Plasmodium falciparum Regulator of initiation factor 2 (eIF2) (PF3D7_0322400) [C0H485]

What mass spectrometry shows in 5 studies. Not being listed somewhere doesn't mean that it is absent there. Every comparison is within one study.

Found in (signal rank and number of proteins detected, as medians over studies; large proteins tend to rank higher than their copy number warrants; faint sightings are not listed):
cultured cells	rank 2000 of 3800 (2 studies, 1600 to 2300)
stage V gametocytes	rank 1500 of 2300 (1 study)
asexual blood stage (Plasmodium falciparum with Homo sapiens)	rank 2800 of 5900 (1 study)
gametocytes	rank 2700 of 4300 (1 study)

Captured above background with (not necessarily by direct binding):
PfSAMS-GFP-BirA pull-down vs wild-type NF54 control pull-down, in streptavidin pull-downs from schizont-stage Plasmodium falciparum NF54 parasites cultured in human erythrocytes: quantified only in PfSAMS BioID (n=3)